Title: I79_006979 (Myoferlin) in Cricetulus griseus

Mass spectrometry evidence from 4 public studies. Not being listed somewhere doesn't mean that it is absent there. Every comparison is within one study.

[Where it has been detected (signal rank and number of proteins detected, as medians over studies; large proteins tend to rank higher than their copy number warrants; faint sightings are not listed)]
• CHO-K1 cells	#260 of 4400 (3 studies, 190 to 1000)
• CHO-K1GS cells	#470 of 4700 (1 study)

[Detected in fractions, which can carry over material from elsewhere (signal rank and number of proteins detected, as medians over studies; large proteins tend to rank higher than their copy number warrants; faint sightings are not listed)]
• CHO cells, subcellular fractions pooled	#350 of 4600 (1 study)